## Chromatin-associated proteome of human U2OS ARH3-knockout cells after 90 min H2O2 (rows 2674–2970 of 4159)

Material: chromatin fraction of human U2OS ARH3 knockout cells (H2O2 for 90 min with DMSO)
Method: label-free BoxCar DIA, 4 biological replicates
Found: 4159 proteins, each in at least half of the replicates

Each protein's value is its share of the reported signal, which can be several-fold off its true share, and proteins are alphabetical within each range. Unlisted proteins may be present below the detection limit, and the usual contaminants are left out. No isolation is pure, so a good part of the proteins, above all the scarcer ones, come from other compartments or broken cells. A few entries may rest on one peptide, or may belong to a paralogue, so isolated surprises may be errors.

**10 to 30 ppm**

| Gene | Known location |
| --- | --- |
| ACSF3 | mitochondrion |
| ACTR5 | nucleus and cytoplasm |
| ADAM10 | cell membrane and Golgi |
| ADARB1 | nucleus and nucleolus |
| AFF4 | nucleus and chromosome |
| AGO2 | cytoplasm and p-body |
| AIDA |  |
| AK2 | mitochondrion |
| ALDH3A2 | microsome membrane and endoplasmic reticulum |
| ALDH5A1 | mitochondrion |
| AP3B1 | cytoplasmic vesicle and clathrin-coated vesicle membrane |
| AP3M1 | Golgi and cytoplasmic vesicle membrane |
| APTX | nucleus and nucleoplasm |
| ARFGAP2 | cytoplasm and Golgi |
| ARHGEF1 | cytoplasm and membrane |
| ARMCX2 | mitochondrion |
| ASAP1 | cytoplasm and membrane |
| ASCC3 | nucleus and cytoplasm |
| ASH1L | nucleus and cell junction |
| ATM | nucleus and cytoplasmic vesicle |
| ATP5PB | mitochondrion |
| ATP6V1D | membrane and cytoplasmic vesicle |
| ATP6V1G1 | apical cell membrane |
| AZIN2 | nucleus and cytoplasm |
| BABAM1 | cytoplasm and nucleus |
| BAG3 | nucleus and cytoplasm |
| BAX | mitochondrion and cytoplasm |
| BCKDHB | mitochondrion |
| BCL11A | cytoplasm and nucleus |
| BZW1 |  |
| BZW2 | cytoplasm |
| C1orf174 | nucleus |
| C2orf49 | nucleus |
| CAMK2G | sarcoplasmic reticulum membrane |
| CBX4 | nucleus |
| CCDC47 | endoplasmic reticulum and rough endoplasmic reticulum membrane |
| CCDC86 | nucleus and chromosome |
| CCDC93 | early endosome |
| CCNC | nucleus |
| CCNT1 | nucleus |
| CDC42EP1 | endomembrane system and cytoplasm |
| CDC45 | nucleus and chromosome |
| CDK5RAP2 | cytoplasm and cytoskeleton |
| CDK8/CDK19 | nucleus |
| CENPL | nucleus and chromosome |
| CHCHD3 | mitochondrion and cytoplasm |
| CHP1 | nucleus and cytoplasm |
| CHTF18 | nucleus |
| CLNS1A | cytoplasm and cytosol |
| CLPP | mitochondrion |
| CLSPN | nucleus |
| CNNM3 | cell membrane |
| COPS3 | cytoplasm and nucleus |
| COQ8B | mitochondrion and cytoplasm |
| COX5A | mitochondrion |
| CUSTOS | nucleus |
| DCUN1D3 | cell membrane and cytoplasm |
| DDX20 | cytoplasm and nucleus |
| DEDD | cytoplasm and nucleus |
| DENND2B | cytoplasm and cell cortex |
| DHRS4 | peroxisome and nucleus |
| DNAJB2 | cytoplasm and nucleus |
| DNAJB6 | cytoplasm and perinuclear region |
| DNAJC13 | early endosome and early endosome membrane |
| DNAJC2 | nucleus and cytoplasm |
| DNM1 | cell membrane and membrane |
| DNM1L | cytoplasm and cytosol |
| DOCK7 | cell projection and axon |
| DPYSL4 | cytoplasm |
| DTL | nucleus and cytoplasm |
| DTNA | cytoplasm and synapse |
| EARS2 | mitochondrion |
| ECI2 | mitochondrion and peroxisome |
| EGR2 | nucleus |
| EIF5 | cytoplasm |
| ELFN1 | membrane and cell projection |
| ELL | nucleus and cajal body |
| ELOA | nucleus |
| EPS15 | cytoplasm and cell membrane |
| ERCC6 | nucleus and chromosome |
| ERLIN1 | endoplasmic reticulum |
| EXOC3 | cytoplasm and perinuclear region |
| EXOC8 | cytoplasm and perinuclear region |
| FARSA | cytoplasm |
| FCHO1 | membrane and clathrin-coated pit |
| FECH | mitochondrion |
| FLOT1 | cell membrane and endosome |
| FLOT2 | cell membrane and membrane |
| GCN1 | cytoplasm |
| GGCX | endoplasmic reticulum |
| GIT1 | cytoplasm and synapse |
| GNAI1 | nucleus and cytoplasm |
| GOLGA7 | Golgi |
| GPAA1 | endoplasmic reticulum |
| GPATCH4 |  |
| GTF2F1 | nucleus |
| HBS1L | cytoplasm |
| HEXIM1 | nucleus and cytoplasm |
| HMG20B | nucleus and chromosome |
| HS2ST1 | Golgi |
| HSP90AB2P | cytoplasm |
| HSPA14 | cytoplasm and cytosol |
| HSPG2 | secreted and extracellular space |
| HYOU1 | endoplasmic reticulum |
| ICE1 | nucleus and cajal body |
| IL18 | cytoplasm and cytosol |
| IMMP1L | mitochondrion |
| ING3 | nucleus |
| INTS15 | nucleus and chromosome |
| IRF2 | nucleus |
| JMJD6 | nucleus and nucleoplasm |
| JRKL | nucleus |
| KAT2A | nucleus and chromosome |
| KDM3B | nucleus |
| KDM6A | nucleus |
| KIAA1217 | cytoplasm and cytoskeleton |
| KIAA1671 |  |
| KIF11 | cytoplasm and cytoskeleton |
| KLC2 | cytoplasm and cytoskeleton |
| KMT2C | nucleus |
| LAMC1 | secreted and extracellular space |
| LAP3 | cytoplasm |
| LARP4 | cytoplasm and stress granule |
| LARS1 | cytoplasm |
| LIG1 | nucleus |
| LIMCH1 | cytoplasm and cytoskeleton |
| LIMD1 | cytoplasm and nucleus |
| LMF2 | endoplasmic reticulum |
| LMNB2 |  |
| LRRC8A | cell membrane and lysosome |
| MAGT1 | cell membrane and endoplasmic reticulum |
| MALSU1 | mitochondrion |
| MAOA | mitochondrion |
| MED10 | nucleus |
| MED15 | cytoplasm and nucleus |
| MED31 | nucleus |
| MED9 | nucleus |
| MGAT1 | Golgi and cytoplasm |
| MIA3 | endoplasmic reticulum |
| MIER2 | nucleus |
| MKRN2 | cytoplasm and nucleus |
| MNAT1 | nucleus |
| MRM1 | mitochondrion |
| MRPL12 | mitochondrion |
| MSL2 | nucleus and chromosome |
| MSL3 | nucleus |
| MTIF2 | mitochondrion |
| MTM1/MTMR2 | cytoplasm and cell membrane |
| MTNAP1 | mitochondrion |
| MYH14 |  |
| MYORG | nucleus and endoplasmic reticulum |
| NACC1 | nucleus and cytoplasm |
| NAGK |  |
| NARS2 | mitochondrion |
| NAXE | mitochondrion and secreted |
| NCAPH2 | nucleus and chromosome |
| NDUFAF7 | mitochondrion |
| NDUFB6 | mitochondrion |
| NDUFV2 | mitochondrion |
| NECAP1 | cytoplasmic vesicle and clathrin-coated vesicle membrane |
| NELFB | nucleus |
| NELFCD | nucleus |
| NEMF | cytoplasm and cytosol |
| NFAT5 | nucleus and cytoplasm |
| NFKB2 | nucleus and cytoplasm |
| NIPAL4 | cell membrane |
| NKX2-5 | nucleus |
| NMD3 | cytoplasm and nucleus |
| NME3 | mitochondrion and cytoplasm |
| NNT | mitochondrion |
| NOL8 | nucleus and nucleolus |
| NOM1 | nucleus and nucleolus |
| NOSIP | cytoplasm and nucleus |
| NQO1 | cytoplasm and cytosol |
| NRF1 | nucleus |
| NSUN2 | nucleus and nucleolus |
| NUSAP1 | cytoplasm and nucleus |
| ODR4 | membrane |
| OLA1 | cytoplasm and nucleus |
| OXA1L | mitochondrion |
| PAFAH1B3 | cytoplasm |
| PARD3 | cytoplasm and endomembrane system |
| PARP8 |  |
| PAWR | cytoplasm and nucleus |
| PCLAF | nucleus and cytoplasm |
| PDK2 | mitochondrion |
| PFDN6 |  |
| PFKM/PFKL/PFKP | cytoplasm |
| PHC3 | nucleus |
| PIGS | endoplasmic reticulum |
| PIGT | endoplasmic reticulum |
| PLXNB2 | cell membrane |
| PMF1 | nucleus and chromosome |
| POLA1 | nucleus and cytoplasm |
| POLR3A | nucleus and cytoplasm |
| PPM1G | cytoplasm and membrane |
| PPP1R9A | cytoplasm and cytoskeleton |
| PPP2R1B |  |
| PPP2R5D | cytoplasm and nucleus |
| PRAME | nucleus and chromosome |
| PRDM10 | nucleus |
| PRKAR2A | cytoplasm and cell membrane |
| PRPS1 |  |
| PRRC2A | cytoplasm and nucleus |
| PSMB7 | cytoplasm and nucleus |
| PSMD4 |  |
| PTCD1 | mitochondrion |
| PTK2 | cell junction and focal adhesion |
| PWWP3A | nucleus |
| RAVER1 | nucleus and cytoplasm |
| RBMS3 | cytoplasm |
| RECQL5 | nucleus and nucleoplasm |
| RERE | nucleus |
| REST | nucleus and cytoplasm |
| RMDN3 | mitochondrion and cytoplasm |
| RMND1 | mitochondrion |
| RNASEH2A | nucleus |
| ROCK2 | cytoplasm and cell membrane |
| RP9 | nucleus |
| RPP40 | nucleus and nucleolus |
| RPRD1B | nucleus |
| RPS19 | cytoplasm and nucleus |
| RUNX3 | nucleus and cytoplasm |
| SBDS | cytoplasm and nucleus |
| SCAI | membrane and nucleus |
| SCML2 | nucleus |
| SCO1 | mitochondrion |
| SDF2 | secreted |
| SEC24B | cytoplasmic vesicle and copii-coated vesicle membrane |
| SEH1L | chromosome and centromere |
| SETD1A | nucleus and chromosome |
| SFMBT1 | nucleus |
| SH3GL1 | cytoplasm and early endosome membrane |
| SHOC2 | cytoplasm and nucleus |
| SHPRH |  |
| SINHCAF | nucleus |
| SIRT6 | nucleus and chromosome |
| SLC12A7 | cell membrane |
| SLC27A4 | endoplasmic reticulum |
| SLC30A7 | Golgi and cytoplasmic vesicle |
| SP1 | nucleus and cytoplasm |
| SPATS2L | cytoplasm and nucleus |
| SPINDOC | nucleus and chromosome |
| SPRYD4 |  |
| SRI | cytoplasm and sarcoplasmic reticulum membrane |
| SRRM1 | nucleus |
| STAT1 | cytoplasm and nucleus |
| STK38 | nucleus and cytoplasm |
| STOM | cell membrane and cytoplasm |
| STRN3 | cytoplasm and membrane |
| STX7 | early endosome membrane |
| SUB1 | nucleus |
| SUFU | cytoplasm and nucleus |
| SUGT1 | cytoplasm and nucleus |
| SWAP70 | cytoplasm and cell membrane |
| TADA2B | nucleus |
| TARS2 | mitochondrion |
| TBCB | cytoplasm and cytoskeleton |
| TCTE1 | cell projection and cilium |
| TENM2 | cell membrane and presynaptic cell membrane |
| TENM4 | cell membrane and cell projection |
| TENT4B | nucleus and nucleolus |
| TFEB | nucleus and cytoplasm |
| TGFB2 | secreted and extracellular space |
| TGM2 | cytoplasm and cytosol |
| TINF2 | nucleus and chromosome |
| TMEM30B/TMEM30A | cell membrane |
| TMEM63B | cell membrane and endoplasmic reticulum |
| TNRC18 |  |
| TOMM5 | mitochondrion |
| TRIM25 | cytoplasm and stress granule |
| TRIM26 | cytoplasm and nucleus |
| TRIR |  |
| TSR1 | nucleus and nucleolus |
| TTF1 | nucleus and nucleolus |
| TXNDC9 | cytoplasm and nucleus |
| UBE2E1/UBE2E3/UBE2E2 | nucleus |
| UBQLN2 | cytoplasm and nucleus |
| USP10 | cytoplasm and nucleus |
| USP11/USP15 | nucleus and cytoplasm |
| USP19 | endoplasmic reticulum |
| VPS13C | mitochondrion and lipid droplet |
| VPS4B/FIGNL1/VPS4A | late endosome membrane |
| VRK2 | cytoplasm and endoplasmic reticulum |
| VTI1B | early endosome membrane and late endosome membrane |
| WAC | nucleus |
| WARS1 | cytoplasm |
| WDR25 |  |
| WFS1 | endoplasmic reticulum and cytoplasmic vesicle |
| YTHDF2 | cytoplasm and cytosol |
| ZBTB4 | nucleus and chromosome |
| ZBTB7A | nucleus |
| ZMPSTE24 | endoplasmic reticulum and nucleus |
| ZNF445 | nucleus |
| ZNF608 |  |
| ZNF830 | nucleus and chromosome |
| ZSWIM9 |  |